# Tc00.1047053511727.140 (phenylalanine--tRNA ligase), Trypanosoma cruzi

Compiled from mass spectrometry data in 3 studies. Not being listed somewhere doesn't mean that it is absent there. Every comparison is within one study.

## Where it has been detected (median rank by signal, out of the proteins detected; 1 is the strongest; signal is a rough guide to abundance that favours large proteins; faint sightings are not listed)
- epimastigotes	no. 1100 of 7500 (1 study)
- amastigotes	no. 910 of 4700 (1 study)
- trypomastigotes	no. 970 of 3400 (1 study)
- cultured cells	no. 910 of 2600 (2 studies, 740 to 1100)
- cultured cells (Trypanosoma cruzi with Rattus norvegicus)	no. 1300 of 3100 (1 study)

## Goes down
- amastigotes vs epimastigotes [Trypanosoma cruzi Sylvio X10 amastigotes purified from infected H9-C2 cardiomyocyte cultures vs Trypanosoma cruzi Sylvio X10 epimastigotes from axenic culture]: 1.4× (n=4)